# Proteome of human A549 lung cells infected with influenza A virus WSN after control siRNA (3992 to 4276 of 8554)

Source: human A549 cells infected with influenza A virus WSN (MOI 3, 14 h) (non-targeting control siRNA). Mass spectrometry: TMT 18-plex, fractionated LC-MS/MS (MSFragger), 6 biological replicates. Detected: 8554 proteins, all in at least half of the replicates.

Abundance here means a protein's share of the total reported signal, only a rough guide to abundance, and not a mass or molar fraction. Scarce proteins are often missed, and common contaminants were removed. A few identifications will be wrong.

EXOC1 (Exocyst complex component 1): 24 ppm; CYP20A1 (Cytochrome P450 20A1): 24 ppm; SEPTIN5 (Septin-5): 23 ppm; SAAL1 (Protein SAAL1): 23 ppm; FIG4 (Polyphosphoinositide phosphatase): 23 ppm; PARG (Poly(ADP-ribose) glycohydrolase): 23 ppm; PPT1 (Palmitoyl-protein thioesterase 1): 23 ppm, found in 5 of 6; MPP2 (MAGUK p55 subfamily member 2): 23 ppm; FAM83G (Protein FAM83G): 23 ppm; MICALL1 (MICAL-like protein 1): 23 ppm; MTMR6 (Phosphatidylinositol-3,5-bisphosphate 3-phosphatase MTMR6): 23 ppm; LRRC1 (Leucine-rich repeat-containing protein 1): 23 ppm; FUCA1 (Tissue alpha-L-fucosidase): 23 ppm; TMA7 (Translation machinery-associated protein 7): 23 ppm, found in 4 of 6; COA1 (Cytochrome c oxidase assembly factor 1 homolog): 23 ppm; EMSY (BRCA2-interacting transcriptional repressor EMSY): 23 ppm; AGPAT2 (1-acyl-sn-glycerol-3-phosphate acyltransferase beta): 23 ppm; SORL1 (Sortilin-related receptor): 23 ppm; CMBL (Carboxymethylenebutenolidase homolog): 23 ppm; PYROXD2 (Pyridine nucleotide-disulfide oxidoreductase domain-containing protein 2): 23 ppm; ZNF512B (Zinc finger protein 512B): 23 ppm.
ATP9A (Probable phospholipid-transporting ATPase IIA): 23 ppm, found in 5 of 6; AIDA (Axin interactor, dorsalization-associated protein): 23 ppm; CAMLG (Guided entry of tail-anchored proteins factor CAMLG): 23 ppm; COX20 (Cytochrome c oxidase assembly protein COX20, mitochondrial): 23 ppm; WDR89 (WD repeat-containing protein 89): 23 ppm; USP54 (Ubiquitin carboxyl-terminal hydrolase 54): 23 ppm; ASCC2 (Activating signal cointegrator 1 complex subunit 2): 23 ppm; CLCN3 (H(+)/Cl(-) exchange transporter 3): 23 ppm; NFIC (Nuclear factor 1 C-type): 23 ppm; AXL (Tyrosine-protein kinase receptor UFO): 23 ppm; MAK16 (Protein MAK16 homolog): 23 ppm; SEC61B (Protein transport protein Sec61 subunit beta): 23 ppm; TMX4 (Thioredoxin-related transmembrane protein 4): 23 ppm; TBC1D4 (TBC1 domain family member 4): 23 ppm; RAB5B (Ras-related protein Rab-5B): 23 ppm; RPA2 (Replication protein A 32 kDa subunit): 23 ppm; GPS1 (COP9 signalosome complex subunit 1): 23 ppm; UBFD1 (Ubiquitin domain-containing protein UBFD1): 23 ppm; PTGS2 (Prostaglandin G/H synthase 2): 23 ppm; FRMD8 (FERM domain-containing protein 8): 23 ppm; CERT1 (Ceramide transfer protein): 23 ppm.
ATRN (Attractin): 23 ppm; RPS6KA1 (Ribosomal protein S6 kinase alpha-1): 23 ppm; GIT2 (ARF GTPase-activating protein GIT2): 23 ppm; IFT88 (Intraflagellar transport protein 88 homolog): 23 ppm; DIAPH3 (Protein diaphanous homolog 3): 23 ppm; SLC7A7 (Y+L amino acid transporter 1): 23 ppm; APC (Adenomatous polyposis coli protein): 23 ppm; TAF6L (TAF6-like RNA polymerase II p300/CBP-associated factor-associated factor 65 kDa subunit 6L): 23 ppm; TANC2 (Protein TANC2): 23 ppm; NECTIN3 (Nectin-3): 23 ppm; ANKRD40 (Ankyrin repeat domain-containing protein 40): 23 ppm; ATG2B (Autophagy-related protein 2 homolog B): 23 ppm; COMMD5 (COMM domain-containing protein 5): 23 ppm; DCP1A (mRNA-decapping enzyme 1A): 23 ppm; HJURP (Holliday junction recognition protein): 23 ppm; ZC3HAV1L (Zinc finger CCCH-type antiviral protein 1-like): 23 ppm; MAPK3 (Mitogen-activated protein kinase 3): 23 ppm; FHL1 (Four and a half LIM domains protein 1): 23 ppm; MAPRE3 (Microtubule-associated protein RP/EB family member 3): 23 ppm; MEMO1 (Protein MEMO1): 23 ppm; WAC (WW domain-containing adapter protein with coiled-coil): 23 ppm.
MPDU1 (Mannose-P-dolichol utilization defect 1 protein): 23 ppm; RAB31 (Ras-related protein Rab-31): 23 ppm; UCK2 (Uridine-cytidine kinase 2): 23 ppm; RAB32 (Ras-related protein Rab-32): 23 ppm; PMS1 (PMS1 protein homolog 1): 23 ppm; RSRC2 (Arginine/serine-rich coiled-coil protein 2): 23 ppm; PTGES (Prostaglandin E synthase): 23 ppm; SCFD2 (Sec1 family domain-containing protein 2): 23 ppm; EPC1 (Enhancer of polycomb homolog 1): 23 ppm; PIK3C3 (Phosphatidylinositol 3-kinase catalytic subunit type 3): 23 ppm; DHX34 (Probable ATP-dependent RNA helicase DHX34): 23 ppm; P3H3 (Prolyl 3-hydroxylase 3): 23 ppm; GAMT (Guanidinoacetate N-methyltransferase): 23 ppm; PNPO (Pyridoxine-5'-phosphate oxidase): 23 ppm; TMEM41A (Transmembrane protein 41A): 23 ppm, found in 5 of 6; PTPN6 (Tyrosine-protein phosphatase non-receptor type 6): 23 ppm; NFU1 (NFU1 iron-sulfur cluster scaffold homolog, mitochondrial): 23 ppm, found in 5 of 6; RAB4A (Ras-related protein Rab-4A): 23 ppm; SEPHS1 (Selenide, water dikinase 1): 23 ppm; AP4E1 (AP-4 complex subunit epsilon-1): 23 ppm; TTC7A (Tetratricopeptide repeat protein 7A): 23 ppm.
ANKZF1 (tRNA endonuclease ANKZF1): 22 ppm; SIL1 (Nucleotide exchange factor SIL1): 22 ppm; CDK2 (Cyclin-dependent kinase 2): 22 ppm; MRPL57 (Large ribosomal subunit protein mL63): 22 ppm; GTPBP1 (GTP-binding protein 1): 22 ppm; PTPRF (Receptor-type tyrosine-protein phosphatase F): 22 ppm; GTF2E1 (General transcription factor IIE subunit 1): 22 ppm; LSM4 (U6 snRNA-associated Sm-like protein LSm4): 22 ppm; SLC5A6 (Sodium-dependent multivitamin transporter): 22 ppm; ZCCHC3 (Zinc finger CCHC domain-containing protein 3): 22 ppm; RAPGEF2 (Rap guanine nucleotide exchange factor 2): 22 ppm; CTDSPL2 (CTD small phosphatase-like protein 2): 22 ppm; TMEM165 (Putative divalent cation/proton antiporter TMEM165): 22 ppm; BEND3 (BEN domain-containing protein 3): 22 ppm; ROMO1 (Reactive oxygen species modulator 1): 22 ppm; ZMYND11 (Zinc finger MYND domain-containing protein 11): 22 ppm; RBPMS (RNA-binding protein with multiple splicing): 22 ppm; SH3D19 (SH3 domain-containing protein 19): 22 ppm; MED17 (Mediator of RNA polymerase II transcription subunit 17): 22 ppm; PM20D2 (Xaa-Arg dipeptidase): 22 ppm; INTS14 (Integrator complex subunit 14): 22 ppm.
SENP1 (Sentrin-specific protease 1): 22 ppm; COL7A1 (Collagen alpha-1(VII) chain): 22 ppm; CLK1 (Dual specificity protein kinase CLK1): 22 ppm; NRDE2 (Nuclear exosome regulator NRDE2): 22 ppm; MRPL13 (Large ribosomal subunit protein uL13m): 22 ppm, found in 5 of 6; CHTF18 (Chromosome transmission fidelity protein 18 homolog): 22 ppm; SMG9 (Nonsense-mediated mRNA decay factor SMG9): 22 ppm; NR2C2 (Nuclear receptor subfamily 2 group C member 2): 22 ppm; ATP5F1D (ATP synthase F(1) complex subunit delta, mitochondrial): 22 ppm, found in 5 of 6; ZDHHC13 (Palmitoyltransferase ZDHHC13): 22 ppm; MIEN1 (Migration and invasion enhancer 1): 22 ppm; HYPK (Huntingtin-interacting protein K): 22 ppm; CNOT11 (CCR4-NOT transcription complex subunit 11): 22 ppm; IPO8 (Importin-8): 22 ppm; ZNF217 (Zinc finger protein 217): 22 ppm; ISY1 (Pre-mRNA-splicing factor ISY1 homolog): 22 ppm; CIAO1 (Probable cytosolic iron-sulfur protein assembly protein CIAO1): 22 ppm; GPX1 (Glutathione peroxidase 1): 22 ppm; MARCHF5 (E3 ubiquitin-protein ligase MARCHF5): 22 ppm; TAMM41 (Phosphatidate cytidylyltransferase, mitochondrial): 22 ppm; CYBRD1 (Plasma membrane ascorbate-dependent reductase CYBRD1): 22 ppm.
KIFC1 (Kinesin-like protein KIFC1): 22 ppm; TBC1D13 (TBC1 domain family member 13): 22 ppm; STK10 (Serine/threonine-protein kinase 10): 22 ppm; UQCR10 (Cytochrome b-c1 complex subunit 9): 22 ppm; DGKA (Diacylglycerol kinase alpha): 22 ppm; CFDP1 (Craniofacial development protein 1): 22 ppm; ATP6V1G1 (V-type proton ATPase subunit G 1): 22 ppm; CCNB1 (G2/mitotic-specific cyclin-B1): 22 ppm; MAP3K7 (Mitogen-activated protein kinase kinase kinase 7): 22 ppm; CASC3 (Protein CASC3): 22 ppm; STAT5B (Signal transducer and activator of transcription 5B): 22 ppm; APRT (Adenine phosphoribosyltransferase): 22 ppm, found in 5 of 6; MBOAT2 (Membrane-bound glycerophospholipid O-acyltransferase 2): 22 ppm; C2CD5 (C2 domain-containing protein 5): 22 ppm; WASHC2C (WASH complex subunit 2C): 22 ppm; PREX1 (Phosphatidylinositol 3,4,5-trisphosphate-dependent Rac exchanger 1 protein): 22 ppm; TTC17 (Tetratricopeptide repeat protein 17): 22 ppm; MOB2 (MOB kinase activator 2): 22 ppm; TSEN34 (tRNA-splicing endonuclease subunit Sen34): 22 ppm; NELFCD (Negative elongation factor C/D): 22 ppm; OSBPL11 (Oxysterol-binding protein-related protein 11): 22 ppm.
UBL4A (Ubiquitin-like protein 4A): 22 ppm; USP19 (Ubiquitin carboxyl-terminal hydrolase 19): 22 ppm; RNASEL (2-5A-dependent ribonuclease): 22 ppm; SYVN1 (E3 ubiquitin-protein ligase synoviolin): 22 ppm; CEP135 (Centrosomal protein of 135 kDa): 22 ppm; VKORC1 (Vitamin K epoxide reductase complex subunit 1): 22 ppm; ZNF24 (Zinc finger protein 24): 22 ppm; PRSS23 (Serine protease 23): 22 ppm; ZNHIT6 (Box C/D snoRNA protein 1): 22 ppm; UNC13B (Protein unc-13 homolog B): 22 ppm; NDUFB9 (NADH dehydrogenase [ubiquinone] 1 beta subcomplex subunit 9): 22 ppm; GPRC5C (G-protein coupled receptor family C group 5 member C): 22 ppm, found in 5 of 6; PLCG1 (1-phosphatidylinositol 4,5-bisphosphate phosphodiesterase gamma-1): 22 ppm; DIPK1A (Divergent protein kinase domain 1A): 22 ppm; MTM1 (Myotubularin): 22 ppm; STX17 (Syntaxin-17): 22 ppm; BRPF1 (Peregrin): 22 ppm; CTSL (Procathepsin L): 22 ppm; ARID4A (AT-rich interactive domain-containing protein 4A): 22 ppm; SYNPO2 (Synaptopodin-2): 22 ppm; MMAB (Corrinoid adenosyltransferase MMAB): 22 ppm, found in 5 of 6.
PLEKHH3 (Pleckstrin homology domain-containing family H member 3): 22 ppm; AGGF1 (Angiogenic factor with G patch and FHA domains 1): 22 ppm; MYCBP (c-Myc-binding protein): 22 ppm; C2orf49 (Ashwin): 22 ppm; KIRREL1 (Kin of IRRE-like protein 1): 22 ppm; EP300 (Histone acetyltransferase p300): 22 ppm; AACS (Acetoacetyl-CoA synthetase): 22 ppm; MON1B (Vacuolar fusion protein MON1 homolog B): 22 ppm; RPL22L1 (Ribosomal protein eL22-like): 22 ppm; NDUFAF5 (Arginine-hydroxylase NDUFAF5, mitochondrial): 22 ppm; ZNF280D (Zinc finger protein 280D): 22 ppm; COX11 (Cytochrome c oxidase assembly protein COX11, mitochondrial): 22 ppm; SP3 (Transcription factor Sp3): 22 ppm; TRIP6 (Thyroid receptor-interacting protein 6): 22 ppm; WDR7 (WD repeat-containing protein 7): 22 ppm; XPO4 (Exportin-4): 22 ppm; DCTN4 (Dynactin subunit 4): 22 ppm; PFKFB2 (6-phosphofructo-2-kinase/fructose-2,6-bisphosphatase 2): 22 ppm; TNRC18 (Trinucleotide repeat-containing gene 18 protein): 22 ppm; NEMP1 (Nuclear envelope integral membrane protein 1): 22 ppm; H6PD (GDH/6PGL endoplasmic bifunctional protein): 22 ppm.
COMTD1 (Catechol O-methyltransferase domain-containing protein 1): 21 ppm; PSMG2 (Proteasome assembly chaperone 2): 21 ppm; OSGEPL1 (tRNA N6-adenosine threonylcarbamoyltransferase, mitochondrial): 21 ppm; IMP3 (U3 small nucleolar ribonucleoprotein protein IMP3): 21 ppm; TGFB1 (Transforming growth factor beta-1 proprotein): 21 ppm; FAM169A (Soluble lamin-associated protein of 75 kDa): 21 ppm; DNAJC5 (DnaJ homolog subfamily C member 5): 21 ppm; ARMC1 (Armadillo repeat-containing protein 1): 21 ppm; FCF1 (rRNA-processing protein FCF1 homolog): 21 ppm; GGCX (Vitamin K-dependent gamma-carboxylase): 21 ppm; IFIT5 (Interferon-induced protein with tetratricopeptide repeats 5): 21 ppm; BRMS1L (Breast cancer metastasis-suppressor 1-like protein): 21 ppm; BAP1 (Ubiquitin carboxyl-terminal hydrolase BAP1): 21 ppm; CEP128 (Centrosomal protein of 128 kDa): 21 ppm; TMEM94 (Transmembrane protein 94): 21 ppm; MVD (Diphosphomevalonate decarboxylase): 21 ppm; NEK9 (Serine/threonine-protein kinase Nek9): 21 ppm; MUC13 (Mucin-13): 21 ppm, found in 5 of 6; TYW1 (S-adenosyl-L-methionine-dependent tRNA 4-demethylwyosine synthase TYW1): 21 ppm; CIC (Protein capicua homolog): 21 ppm; TAF12 (Transcription initiation factor TFIID subunit 12): 21 ppm.
AP3S1 (AP-3 complex subunit sigma-1): 21 ppm; OFD1 (Centriole and centriolar satellite protein OFD1): 21 ppm; CRELD2 (Protein disulfide isomerase CRELD2): 21 ppm; TUSC3 (Dolichyl-diphosphooligosaccharide--protein glycosyltransferase subunit TUSC3): 21 ppm; RASAL2 (Ras GTPase-activating protein nGAP): 21 ppm; UHRF2 (E3 ubiquitin-protein ligase UHRF2): 21 ppm; TOLLIP (Toll-interacting protein): 21 ppm; MSTO1 (Protein misato homolog 1): 21 ppm; DENND10 (DENN domain-containing protein 10): 21 ppm; CIR1 (Corepressor interacting with RBPJ 1): 21 ppm; NPEPL1 (Probable aminopeptidase NPEPL1): 21 ppm; KDM5A (Lysine-specific demethylase 5A): 21 ppm; SFXN4 (Sideroflexin-4): 21 ppm; MORF4L1 (Mortality factor 4-like protein 1): 21 ppm; CMC4 (Cx9C motif-containing protein 4): 21 ppm; FUCA2 (Plasma alpha-L-fucosidase): 21 ppm; ARL2 (ADP-ribosylation factor-like protein 2): 21 ppm; VLDLR (Very low-density lipoprotein receptor): 21 ppm; POMK (Protein O-mannose kinase): 21 ppm; XRCC4 (DNA repair protein XRCC4): 21 ppm; SLC9A1 (Sodium/hydrogen exchanger 1): 21 ppm.
MEN1 (Menin): 21 ppm; TRIM32 (E3 ubiquitin-protein ligase TRIM32): 21 ppm; C18orf21 (UPF0711 protein C18orf21): 21 ppm; NCOA3 (Nuclear receptor coactivator 3): 21 ppm; YJU2 (Splicing factor YJU2): 21 ppm; LAMTOR3 (Ragulator complex protein LAMTOR3): 21 ppm; PFKFB3 (6-phosphofructo-2-kinase/fructose-2,6-bisphosphatase 3): 21 ppm; FARP2 (FERM, ARHGEF and pleckstrin domain-containing protein 2): 21 ppm; BLM (RecQ-like DNA helicase BLM): 21 ppm; PEAK1 (Inactive tyrosine-protein kinase PEAK1): 21 ppm; VPS51 (Vacuolar protein sorting-associated protein 51 homolog): 21 ppm; TMEM65 (Transmembrane protein 65): 21 ppm; ENPP1 (Ectonucleotide pyrophosphatase/phosphodiesterase family member 1): 21 ppm; CNTNAP1 (Contactin-associated protein 1): 21 ppm; POLA2 (DNA polymerase alpha subunit B): 21 ppm; MICU2 (Calcium uptake protein 2, mitochondrial): 21 ppm; C5orf24 (UPF0461 protein C5orf24): 21 ppm; SNUPN (Snurportin-1): 21 ppm; CARHSP1 (Calcium-regulated heat-stable protein 1): 21 ppm; CBFB (Core-binding factor subunit beta): 21 ppm; SCAMP2 (Secretory carrier-associated membrane protein 2): 21 ppm, found in 5 of 6.
IFT57 (Intraflagellar transport protein 57 homolog): 21 ppm; TRAPPC11 (Trafficking protein particle complex subunit 11): 21 ppm; PIP5K1A (Phosphatidylinositol 4-phosphate 5-kinase type-1 alpha): 21 ppm; MPV17 (Mitochondrial inner membrane protein Mpv17): 21 ppm, found in 4 of 6; RUFY2 (RUN and FYVE domain-containing protein 2): 21 ppm; CMC2 (COX assembly mitochondrial protein 2 homolog): 21 ppm; ARPIN (Arpin): 21 ppm; TMLHE (Trimethyllysine dioxygenase, mitochondrial): 21 ppm; YAP1 (Transcriptional coactivator YAP1): 21 ppm; MOSPD2 (Motile sperm domain-containing protein 2): 21 ppm; SLC25A32 (Solute carrier family 25 member 32): 21 ppm; VPS4B (Vacuolar protein sorting-associated protein 4B): 21 ppm; SPDL1 (Protein Spindly): 21 ppm; ACY1 (Aminoacylase-1): 20 ppm; BRAT1 (Integrator complex assembly factor BRAT1): 20 ppm; DHX32 (Putative pre-mRNA-splicing factor ATP-dependent RNA helicase DHX32): 20 ppm; BID (BH3-interacting domain death agonist): 20 ppm; NXN (Nucleoredoxin): 20 ppm; SDK2 (Protein sidekick-2): 20 ppm; ADO (2-aminoethanethiol dioxygenase): 20 ppm; MTFMT (Methionyl-tRNA formyltransferase, mitochondrial): 20 ppm.
HGD (Homogentisate 1,2-dioxygenase): 20 ppm; CACTIN (Splicing factor Cactin): 20 ppm; NAV3 (Neuron navigator 3): 20 ppm; WDR76 (WD repeat-containing protein 76): 20 ppm; CHDH (Choline dehydrogenase, mitochondrial): 20 ppm; MYADM (Myeloid-associated differentiation marker): 20 ppm, found in 4 of 6; DUSP11 (RNA/RNP complex-1-interacting phosphatase): 20 ppm; NSUN4 (5-cytosine rRNA methyltransferase NSUN4): 20 ppm; CDK8 (Cyclin-dependent kinase 8): 20 ppm; SSH3 (Protein phosphatase Slingshot homolog 3): 20 ppm; GLA (Alpha-galactosidase A): 20 ppm; SBF1 (Myotubularin-related protein 5): 20 ppm.